## Mus musculus Zdhhc9 Palmitoyltransferase ZDHHC9 [P59268]

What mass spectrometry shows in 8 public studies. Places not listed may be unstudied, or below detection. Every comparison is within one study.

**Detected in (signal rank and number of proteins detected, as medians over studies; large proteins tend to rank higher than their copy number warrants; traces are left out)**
• primary neurons [#2600 of 9200 (1 study)]
• Hepa 1-6 cells [#4700 of 7800 (1 study)]

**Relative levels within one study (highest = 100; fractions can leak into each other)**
• septum 100, striatum 81, tectum 67, frontal cortex 52, down to olfactory bulb 42
• fractions of 4T1 cells: motile vesicles 100, small extracellular vesicles 77, blebbisomes 62, 2800 g pellet 35, down to large extracellular vesicles 26

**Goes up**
• membrane fraction of bone marrow cells from INR leukemic mice co-cultured with bone marrow endothelial cells; Compound 27 Elovl1 inhibitor (7 days) vs vehicle: 1.8x (n=3)
• CD8+ T cells from wild-type mice; CD3/CD28 stimulation for 48 h vs not stimulated, Foxk1 knockout: quantified only in KO 48 h (n=4)
• EpCAM+ colonic epithelial cells sorted from distal colon of C57BL/6 mice; wild-type C. rodentium-attached cells (6 dpi) vs uninfected: 1.5x (n=3)
• EpCAM+ colonic epithelial cells sorted from distal colon of C57BL/6 mice; CRM12 C. rodentium-attached cells (6 dpi) vs uninfected: 1.5x (n=3)
• cultured primary mouse mast cells; IL-4 vs untreated: quantified only in IL-4 (n=4)
• cultured primary mouse mast cells; IgE and IL-4 vs untreated: quantified only in IgE + IL-4 (n=4)
• cultured primary mouse mast cells; IL-4 and IL-33 vs untreated: quantified only in IL-4 + IL-33 (n=4)
• cultured primary mouse mast cells; IgE, IL-4 and IL-33 vs untreated: quantified only in IgE + IL-4 + IL-33 (n=4)

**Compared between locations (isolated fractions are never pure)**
• extracellular vesicles from mouse 4T1 breast cancer cells; MoVes vs large EVs: 3.3x higher (n=3)